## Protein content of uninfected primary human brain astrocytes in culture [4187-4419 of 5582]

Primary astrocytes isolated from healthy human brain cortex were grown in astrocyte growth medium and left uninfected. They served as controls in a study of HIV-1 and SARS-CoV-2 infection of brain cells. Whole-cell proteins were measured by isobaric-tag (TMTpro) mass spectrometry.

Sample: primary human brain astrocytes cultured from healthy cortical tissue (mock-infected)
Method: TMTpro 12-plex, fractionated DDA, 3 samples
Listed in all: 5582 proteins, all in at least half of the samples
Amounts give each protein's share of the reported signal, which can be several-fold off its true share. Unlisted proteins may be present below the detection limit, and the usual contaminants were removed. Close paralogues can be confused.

4187. ARID2 – AT-rich interactive domain-containing protein 2 [Q68CP9]  12 ppm
4188. PRRC2B – Protein PRRC2B [Q5JSZ5]  12 ppm
4189. CHMP4A – Charged multivesicular body protein 4a [Q9BY43]  12 ppm
4190. CELSR2 – Cadherin EGF LAG seven-pass G-type receptor 2 [Q9HCU4]  12 ppm
4191. PSEN1 – Presenilin-1 [P49768]  12 ppm
4192. ARVCF – Splicing regulator ARVCF [O00192]  11 ppm
4193. MRPS12 – Small ribosomal subunit protein uS12m [O15235]  11 ppm
4194. CDC42EP3 – Cdc42 effector protein 3 [Q9UKI2]  11 ppm
4195. WAPL – Wings apart-like protein homolog [Q7Z5K2]  11 ppm
4196. COL7A1 – Collagen alpha-1(VII) chain [Q02388]  11 ppm
4197. SIRT3 – NAD-dependent protein deacetylase sirtuin-3, mitochondrial [Q9NTG7]  11 ppm
4198. LXN – Latexin [Q9BS40]  11 ppm
4199. TMEM87B – Transmembrane protein 87B [Q96K49]  11 ppm
4200. TDP1 – Tyrosyl-DNA phosphodiesterase 1 [Q9NUW8]  11 ppm
4201. ZNF24 – Zinc finger protein 24 [P17028]  11 ppm
4202. INTS11 – Integrator complex subunit 11 [Q5TA45]  11 ppm
4203. ZNF622 – Cytoplasmic 60S subunit biogenesis factor ZNF622 [Q969S3]  11 ppm
4204. PPP1R13L – RelA-associated inhibitor [Q8WUF5]  11 ppm
4205. B4GALT4 – Beta-1,4-galactosyltransferase 4 [O60513]  11 ppm
4206. MORF4L2 – Mortality factor 4-like protein 2 [Q15014]  11 ppm
4207. WDHD1 – WD repeat and HMG-box DNA-binding protein 1 [O75717]  11 ppm
4208. HLTF – Helicase-like transcription factor [Q14527]  11 ppm
4209. PPP1R21 – Protein phosphatase 1 regulatory subunit 21 [Q6ZMI0]  11 ppm
4210. SMAP2 – Stromal membrane-associated protein 2 [Q8WU79]  11 ppm
4211. FAM91A1 – Protein FAM91A1 [Q658Y4]  11 ppm
4212. ALAD – Delta-aminolevulinic acid dehydratase [P13716]  11 ppm
4213. MTIF3 – Translation initiation factor IF-3, mitochondrial [Q9H2K0]  11 ppm
4214. TENM4 – Teneurin-4 [Q6N022]  11 ppm
4215. DDA1 – DET1- and DDB1-associated protein 1 [Q9BW61]  11 ppm
4216. CHSY1 – Chondroitin sulfate synthase 1 [Q86X52]  11 ppm
4217. NCOR1 – Nuclear receptor corepressor 1 [O75376]  11 ppm
4218. KCTD4 – BTB/POZ domain-containing protein KCTD4 [Q8WVF5]  11 ppm
4219. MRI1 – Methylthioribose-1-phosphate isomerase [Q9BV20]  11 ppm
4220. SFRP5 – Secreted frizzled-related protein 5 [Q5T4F7]  11 ppm
4221. SMC6 – Structural maintenance of chromosomes protein 6 [Q96SB8]  11 ppm
4222. WDR11 – WD repeat-containing protein 11 [Q9BZH6]  11 ppm
4223. CTSK – Cathepsin K [P43235]  11 ppm
4224. MTRF1L – Peptide chain release factor 1-like, mitochondrial [Q9UGC7]  11 ppm
4225. CCNYL1 – Cyclin-Y-like protein 1 [Q8N7R7]  11 ppm
4226. UBE4B – Ubiquitin conjugation factor E4 B [O95155]  11 ppm
4227. PNISR – Arginine/serine-rich protein PNISR [Q8TF01]  11 ppm
4228. NAXD – ATP-dependent (S)-NAD(P)H-hydrate dehydratase [Q8IW45]  11 ppm
4229. CLN3 – Battenin [Q13286]  11 ppm
4230. ATOX1 – Copper transport protein ATOX1 [O00244]  11 ppm
4231. CMTM3 – CKLF-like MARVEL transmembrane domain-containing protein 3 [Q96MX0]  11 ppm
4232. RNF13 – E3 ubiquitin-protein ligase RNF13 [O43567]  11 ppm
4233. MT-ND4 – NADH-ubiquinone oxidoreductase chain 4 [P03905]  11 ppm
4234. JCAD – Junctional cadherin 5-associated protein [Q9P266]  11 ppm
4235. TENM3 – Teneurin-3 [Q9P273]  11 ppm
4236. CCNT1 – Cyclin-T1 [O60563]  11 ppm
4237. MEAF6 – Chromatin modification-related protein MEAF6 [Q9HAF1]  11 ppm
4238. PHRF1 – PHD and RING finger domain-containing protein 1 [Q9P1Y6]  11 ppm
4239. PSMF1 – Proteasome inhibitor PI31 subunit [Q92530]  11 ppm
4240. RASA2 – Ras GTPase-activating protein 2 [Q15283]  11 ppm
4241. SCYL3 – Protein-associating with the carboxyl-terminal domain of ezrin [Q8IZE3]  11 ppm
4242. GSTM5 – Glutathione S-transferase Mu 5 [P46439]  11 ppm
4243. GLMP – Glycosylated lysosomal membrane protein [Q8WWB7]  11 ppm
4244. ARHGAP18 – Rho GTPase-activating protein 18 [Q8N392]  11 ppm
4245. PHYH – Phytanoyl-CoA dioxygenase, peroxisomal [O14832]  11 ppm
4246. ARHGEF40 – Rho guanine nucleotide exchange factor 40 [Q8TER5]  11 ppm
4247. CLK2 – Dual specificity protein kinase CLK2 [P49760]  11 ppm
4248. RAB33B – Ras-related protein Rab-33B [Q9H082]  11 ppm
4249. FBXO2 – F-box only protein 2 [Q9UK22]  11 ppm
4250. FGL2 – Fibroleukin [Q14314]  11 ppm
4251. TANK – TRAF family member-associated NF-kappa-B activator [Q92844]  11 ppm
4252. DMAC2 – Distal membrane-arm assembly complex protein 2 [Q9NW81]  11 ppm
4253. PDXP – Chronophin [Q96GD0]  11 ppm
4254. EPHB4 – Ephrin type-B receptor 4 [P54760]  11 ppm
4255. FITM2 – Acyl-coenzyme A diphosphatase FITM2 [Q8N6M3]  11 ppm
4256. DCTN5 – Dynactin subunit 5 [Q9BTE1]  11 ppm
4257. ITSN2 – Intersectin-2 [Q9NZM3]  11 ppm
4258. ARHGEF12 – Rho guanine nucleotide exchange factor 12 [Q9NZN5]  11 ppm
4259. UHRF2 – E3 ubiquitin-protein ligase UHRF2 [Q96PU4]  11 ppm
4260. PCDHGB7 – Protocadherin gamma-B7 [Q9Y5F8]  11 ppm
4261. NOP9 – Nucleolar protein 9 [Q86U38]  11 ppm
4262. PHAX – Phosphorylated adapter RNA export protein [Q9H814]  11 ppm
4263. DNAAF5 – Dynein axonemal assembly factor 5 [Q86Y56]  11 ppm
4264. MARS2 – Methionine--tRNA ligase, mitochondrial [Q96GW9]  11 ppm
4265. RYR3 – Ryanodine receptor 3 [Q15413]  11 ppm
4266. BOD1L1 – Biorientation of chromosomes in cell division protein 1-like 1 [Q8NFC6]  11 ppm
4267. DCN – Decorin [P07585]  11 ppm
4268. IKBKB – Inhibitor of nuclear factor kappa-B kinase subunit beta [O14920]  11 ppm
4269. IRF9 – Interferon regulatory factor 9 [Q00978]  11 ppm
4270. SMURF2 – E3 ubiquitin-protein ligase SMURF2 [Q9HAU4]  11 ppm
4271. SENP3 – Sentrin-specific protease 3 [Q9H4L4]  11 ppm
4272. CWF19L1 – CWF19-like protein 1 [Q69YN2]  11 ppm
4273. ACAP2 – Arf-GAP with coiled-coil, ANK repeat and PH domain-containing protein 2 [Q15057]  11 ppm
4274. CBX8 – Chromobox protein homolog 8 [Q9HC52]  11 ppm
4275. RAP1BL – Ras-related protein Rap-1b-like protein [A6NIZ1]  11 ppm
4276. BABAM1 – BRISC and BRCA1-A complex member 1 [Q9NWV8]  11 ppm
4277. TTC7B – Tetratricopeptide repeat protein 7B [Q86TV6]  11 ppm
4278. TRMT2A – tRNA (uracil-5-)-methyltransferase homolog A [Q8IZ69]  11 ppm
4279. VPS36 – Vacuolar protein-sorting-associated protein 36 [Q86VN1]  11 ppm
4280. PTPN9 – Tyrosine-protein phosphatase non-receptor type 9 [P43378]  11 ppm
4281. TUBA8 – Tubulin alpha-8 chain [Q9NY65]  11 ppm
4282. MPHOSPH6 – M-phase phosphoprotein 6 [Q99547]  11 ppm
4283. MRPS24 – Small ribosomal subunit protein uS3m [Q96EL2]  11 ppm
4284. DNAJC17 – DnaJ homolog subfamily C member 17 [Q9NVM6]  11 ppm
4285. UBA7 – Ubiquitin-like modifier-activating enzyme 7 [P41226]  11 ppm
4286. MPDU1 – Mannose-P-dolichol utilization defect 1 protein [O75352]  11 ppm
4287. ALG11 – GDP-Man:Man(3)GlcNAc(2)-PP-Dol alpha-1,2-mannosyltransferase [Q2TAA5]  11 ppm
4288. DOCK1 – Dedicator of cytokinesis protein 1 [Q14185]  11 ppm
4289. MED1 – Mediator of RNA polymerase II transcription subunit 1 [Q15648]  11 ppm
4290. RRP15 – RRP15-like protein [Q9Y3B9]  11 ppm
4291. EXOSC9 – Exosome complex component RRP45 [Q06265]  11 ppm
4292. FADS1 – Acyl-CoA (8-3)-desaturase [O60427]  11 ppm
4293. EXOSC3 – Exosome complex component RRP40 [Q9NQT5]  11 ppm
4294. POU3F3 – POU domain, class 3, transcription factor 3 [P20264]  11 ppm
4295. PLEKHA5 – Pleckstrin homology domain-containing family A member 5 [Q9HAU0]  11 ppm
4296. MSRA – Mitochondrial peptide methionine sulfoxide reductase [Q9UJ68]  11 ppm
4297. THBS2 – Thrombospondin-2 [P35442]  10 ppm
4298. DMAP1 – DNA methyltransferase 1-associated protein 1 [Q9NPF5]  10 ppm
4299. ANKRD17 – Ankyrin repeat domain-containing protein 17 [O75179]  10 ppm
4300. TAB1 – TGF-beta-activated kinase 1 and MAP3K7-binding protein 1 [Q15750]  10 ppm
4301. DHRSX – Polyprenol dehydrogenase [Q8N5I4]  10 ppm
4302. APPL2 – DCC-interacting protein 13-beta [Q8NEU8]  10 ppm
4303. KIF3C – Kinesin-like protein KIF3C [O14782]  10 ppm
4304. RXRB – Retinoic acid receptor RXR-beta [P28702]  10 ppm
4305. CSNK1G2 – Casein kinase I isoform gamma-2 [P78368]  10 ppm
4306. DNMBP – Dynamin-binding protein [Q6XZF7]  10 ppm
4307. TM7SF2 – Delta(14)-sterol reductase TM7SF2 [O76062]  10 ppm
4308. INPP5A – Inositol polyphosphate-5-phosphatase A [Q14642]  10 ppm
4309. EHBP1 – EH domain-binding protein 1 [Q8NDI1]  10 ppm
4310. PCK1 – Phosphoenolpyruvate carboxykinase, cytosolic [GTP] [P35558]  10 ppm
4311. CA2 – Carbonic anhydrase 2 [P00918]  10 ppm
4312. GALNT4 – Polypeptide N-acetylgalactosaminyltransferase 4 [Q8N4A0]  10 ppm
4313. ATP13A3 – Polyamine-transporting ATPase 13A3 [Q9H7F0]  10 ppm
4314. ZFYVE19 – Abscission/NoCut checkpoint regulator [Q96K21]  10 ppm
4315. KIF5C – Kinesin heavy chain isoform 5C [O60282]  10 ppm
4316. CYHR1 – Cysteine and histidine-rich protein 1 [Q6ZMK1]  10 ppm
4317. TAF4B – Transcription initiation factor TFIID subunit 4B [Q92750]  10 ppm
4318. KDM2A – Lysine-specific demethylase 2A [Q9Y2K7]  10 ppm
4319. MAK16 – Protein MAK16 homolog [Q9BXY0]  10 ppm
4320. POLR3D – DNA-directed RNA polymerase III subunit RPC4 [P05423]  10 ppm
4321. ZNF823 – Zinc finger protein 823 [P16415]  10 ppm
4322. YAP1 – Transcriptional coactivator YAP1 [P46937]  10 ppm
4323. MTERF4 – Transcription termination factor 4, mitochondrial [Q7Z6M4]  10 ppm
4324. HERC2 – E3 ubiquitin-protein ligase HERC2 [O95714]  10 ppm
4325. DNAAF10 – Dynein axonemal assembly factor 10 [Q96MX6]  10 ppm
4326. CLYBL – Citramalyl-CoA lyase, mitochondrial [Q8N0X4]  10 ppm
4327. XPR1 – Solute carrier family 53 member 1 [Q9UBH6]  10 ppm
4328. PCNT – Pericentrin [O95613]  10 ppm
4329. SLAIN2 – SLAIN motif-containing protein 2 [Q9P270]  10 ppm
4330. POTEF – POTE ankyrin domain family member F [A5A3E0]  10 ppm
4331. CNTLN – Centlein [Q9NXG0]  10 ppm
4332. NOP16 – Nucleolar protein 16 [Q9Y3C1]  10 ppm
4333. DDR1 – Epithelial discoidin domain-containing receptor 1 [Q08345]  10 ppm
4334. FRMD5 – FERM domain-containing protein 5 [Q7Z6J6]  10 ppm
4335. RAB39B – Ras-related protein Rab-39B [Q96DA2]  10 ppm
4336. DNAJB5 – DnaJ homolog subfamily B member 5 [O75953]  10 ppm
4337. SDAD1 – Protein SDA1 homolog [Q9NVU7]  10 ppm
4338. SUGCT – Succinyl-CoA:glutarate CoA-transferase [Q9HAC7]  10 ppm
4339. LRBA – Lipopolysaccharide-responsive and beige-like anchor protein [P50851]  10 ppm
4340. RPA3 – Replication protein A 14 kDa subunit [P35244]  10 ppm
4341. CYGB – Cytoglobin [Q8WWM9]  10 ppm
4342. NAA25 – N-alpha-acetyltransferase 25, NatB auxiliary subunit [Q14CX7]  10 ppm
4343. SLC39A13 – Zinc transporter ZIP13 [Q96H72]  10 ppm
4344. PDZD11 – PDZ domain-containing protein 11 [Q5EBL8]  9.9 ppm
4345. MOB3A – MOB kinase activator 3A [Q96BX8]  9.9 ppm
4346. ZNG1B – Zinc-regulated GTPase metalloprotein activator 1B [Q8IUF1]  9.9 ppm
4347. ARL6IP4 – ADP-ribosylation factor-like protein 6-interacting protein 4 [Q66PJ3]  9.9 ppm
4348. TBK1 – Serine/threonine-protein kinase TBK1 [Q9UHD2]  9.9 ppm
4349. HINT3 – Adenosine 5'-monophosphoramidase HINT3 [Q9NQE9]  9.9 ppm
4350. PGAP1 – GPI inositol-deacylase [Q75T13]  9.9 ppm
4351. NOL8 – Nucleolar protein 8 [Q76FK4]  9.9 ppm
4352. TBC1D20 – TBC1 domain family member 20 [Q96BZ9]  9.9 ppm
4353. LIG4 – DNA ligase 4 [P49917]  9.9 ppm
4354. GLCE – D-glucuronyl C5-epimerase [O94923]  9.9 ppm
4355. BROX – BRO1 domain-containing protein BROX [Q5VW32]  9.8 ppm
4356. PHF2 – Lysine-specific demethylase PHF2 [O75151]  9.8 ppm
4357. ELOVL5 – Very long chain fatty acid elongase 5 [Q9NYP7]  9.8 ppm
4358. GABPB1 – GA-binding protein subunit beta-1 [Q06547]  9.8 ppm
4359. IFNGR1 – Interferon gamma receptor 1 [P15260]  9.8 ppm
4360. ANKIB1 – Ankyrin repeat and IBR domain-containing protein 1 [Q9P2G1]  9.8 ppm
4361. CDC42EP4 – Cdc42 effector protein 4 [Q9H3Q1]  9.8 ppm
4362. CCZ1B – Vacuolar fusion protein CCZ1 homolog B [P86790]  9.7 ppm
4363. DNTTIP1 – Deoxynucleotidyltransferase terminal-interacting protein 1 [Q9H147]  9.7 ppm
4364. PPP4R1 – Serine/threonine-protein phosphatase 4 regulatory subunit 1 [Q8TF05]  9.7 ppm
4365. SOS1 – Son of sevenless homolog 1 [Q07889]  9.7 ppm
4366. ADGRE5 – Adhesion G protein-coupled receptor E5 [P48960]  9.7 ppm
4367. POLG – DNA polymerase subunit gamma-1 [P54098]  9.7 ppm
4368. PSD3 – PH and SEC7 domain-containing protein 3 [Q9NYI0]  9.7 ppm
4369. ATP9A – Probable phospholipid-transporting ATPase IIA [O75110]  9.7 ppm
4370. GTPBP10 – GTP-binding protein 10 [A4D1E9]  9.7 ppm
4371. NVL – Nuclear valosin-containing protein-like [O15381]  9.7 ppm
4372. TMEM104 – Transmembrane protein 104 [Q8NE00]  9.7 ppm
4373. TMEM59 – Transmembrane protein 59 [Q9BXS4]  9.7 ppm
4374. VPS52 – Vacuolar protein sorting-associated protein 52 homolog [Q8N1B4]  9.7 ppm
4375. ERI3 – ERI1 exoribonuclease 3 [O43414]  9.6 ppm
4376. MON2 – Protein MON2 homolog [Q7Z3U7]  9.6 ppm
4377. RTN4IP1 – NAD(P)H oxidoreductase RTN4IP1, mitochondrial [Q8WWV3]  9.6 ppm
4378. MYORG – Myogenesis-regulating glycosidase [Q6NSJ0]  9.6 ppm
4379. SDC4 – Syndecan-4 [P31431]  9.6 ppm
4380. SYF2 – Pre-mRNA-splicing factor SYF2 [O95926]  9.6 ppm
4381. KIF3A – Kinesin-like protein KIF3A [Q9Y496]  9.6 ppm
4382. TRIM24 – Transcription intermediary factor 1-alpha [O15164]  9.6 ppm
4383. PROCR – Endothelial protein C receptor [Q9UNN8]  9.6 ppm
4384. NHS – Actin remodeling regulator NHS [Q6T4R5]  9.6 ppm
4385. TAB2 – TGF-beta-activated kinase 1 and MAP3K7-binding protein 2 [Q9NYJ8]  9.5 ppm
4386. POLR3A – DNA-directed RNA polymerase III subunit RPC1 [O14802]  9.5 ppm
4387. AGPAT2 – 1-acyl-sn-glycerol-3-phosphate acyltransferase beta [O15120]  9.5 ppm
4388. PDK2 – [Pyruvate dehydrogenase (acetyl-transferring)] kinase isozyme 2, mitochondrial [Q15119]  9.5 ppm
4389. MAMDC2 – MAM domain-containing protein 2 [Q7Z304]  9.5 ppm
4390. ARL15 – ADP-ribosylation factor-like protein 15 [Q9NXU5]  9.5 ppm
4391. WASHC3 – WASH complex subunit 3 [Q9Y3C0]  9.5 ppm
4392. PBX3 – Pre-B-cell leukemia transcription factor 3 [P40426]  9.5 ppm
4393. PPP4C – Serine/threonine-protein phosphatase 4 catalytic subunit [P60510]  9.5 ppm
4394. FUT11 – GDP-fucose protein O-fucosyltransferase 4 [Q495W5]  9.5 ppm
4395. RHOBTB3 – Rho-related BTB domain-containing protein 3 [O94955]  9.5 ppm
4396. FBXL20 – F-box/LRR-repeat protein 20 [Q96IG2]  9.5 ppm
4397. RBM34 – RNA-binding protein 34 [P42696]  9.5 ppm
4398. ZDHHC2 – Palmitoyltransferase ZDHHC2 [Q9UIJ5]  9.5 ppm
4399. TTC17 – Tetratricopeptide repeat protein 17 [Q96AE7]  9.4 ppm
4400. C1QTNF5 – Complement C1q tumor necrosis factor-related protein 5 [Q9BXJ0]  9.4 ppm
4401. MLYCD – Malonyl-CoA decarboxylase, mitochondrial [O95822]  9.4 ppm
4402. CA12 – Carbonic anhydrase 12 [O43570]  9.4 ppm
4403. TOMM40L – Mitochondrial import receptor subunit TOM40B [Q969M1]  9.4 ppm
4404. MCUR1 – Mitochondrial calcium uniporter regulator 1 [Q96AQ8]  9.4 ppm
4405. TRAPPC1 – Trafficking protein particle complex subunit 1 [Q9Y5R8]  9.4 ppm
4406. ECHDC3 – Enoyl-CoA hydratase domain-containing protein 3, mitochondrial [Q96DC8]  9.4 ppm
4407. HSD3B7 – 3 beta-hydroxysteroid dehydrogenase type 7 [Q9H2F3]  9.4 ppm
4408. LONP2 – Lon protease homolog 2, peroxisomal [Q86WA8]  9.4 ppm
4409. TRMT5 – tRNA (guanine(37)-N(1))-methyltransferase [Q32P41]  9.4 ppm
4410. MCOLN1 – Mucolipin-1 [Q9GZU1]  9.4 ppm
4411. BMP2K – BMP-2-inducible protein kinase [Q9NSY1]  9.3 ppm
4412. MALT1 – Mucosa-associated lymphoid tissue lymphoma translocation protein 1 [Q9UDY8]  9.3 ppm
4413. PCDH7 – Protocadherin-7 [O60245]  9.3 ppm
4414. PIH1D1 – PIH1 domain-containing protein 1 [Q9NWS0]  9.3 ppm
4415. BCCIP – BRCA2 and CDKN1A-interacting protein [Q9P287]  9.3 ppm
4416. ITCH – E3 ubiquitin-protein ligase Itchy homolog [Q96J02]  9.3 ppm
4417. DPY19L3 – Protein C-mannosyl-transferase DPY19L3 [Q6ZPD9]  9.3 ppm
4418. ZHX3 – Zinc fingers and homeoboxes protein 3 [Q9H4I2]  9.3 ppm
4419. XPO5 – Exportin-5 [Q9HAV4]  9.3 ppm